Pseudomonas aeruginosa ggt, Glutathione hydrolase proenzyme

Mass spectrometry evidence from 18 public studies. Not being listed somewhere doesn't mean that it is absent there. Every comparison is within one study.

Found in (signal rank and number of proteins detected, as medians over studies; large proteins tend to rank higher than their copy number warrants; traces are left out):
• pellicle biofilm — #140 of 1800 (1 study)
• cultured cells — #580 of 2800 (15 studies, middle half 370 to 860)
• intracellular in epithelial cells (Pseudomonas aeruginosa with Homo sapiens) — #940 of 4200 (1 study)
• cultured cells (Pseudomonas aeruginosa with Pseudomonas phage phiKZ) — #930 of 3300 (1 study)

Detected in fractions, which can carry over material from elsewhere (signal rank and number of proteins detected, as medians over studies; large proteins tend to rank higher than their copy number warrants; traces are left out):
• cultured cells, culture medium — #81 of 540 (2 studies, 25 to 140)
• cultured cells, membranes — #1100 of 3600 (1 study)

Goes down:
• aztreonam (4 h) vs untreated 4 h control, in Pseudomonas aeruginosa clinical isolate LESB58 grown in cation-adjusted Mueller-Hinton broth: 4.1-fold (n=4)
• carbenicillin (4 h) vs untreated 4 h control, in Pseudomonas aeruginosa clinical isolate LESB58 grown in cation-adjusted Mueller-Hinton broth: 3.2-fold (n=4)
• piperacillin (4 h) vs untreated 4 h control, in Pseudomonas aeruginosa clinical isolate LESB58 grown in cation-adjusted Mueller-Hinton broth: 3.7-fold (n=4)
• hydrogen peroxide (2 h) vs untreated 2 h control, in Pseudomonas aeruginosa clinical isolate LESlike1 grown in cation-adjusted Mueller-Hinton broth: 1.6-fold (n=4)

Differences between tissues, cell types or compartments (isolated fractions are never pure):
• polyphosphate granule-enriched pellet vs whole cell lysate, in Pseudomonas aeruginosa UCBPP-PA14 cells grown in minimal medium: quantified only in Whole lysate (n=2)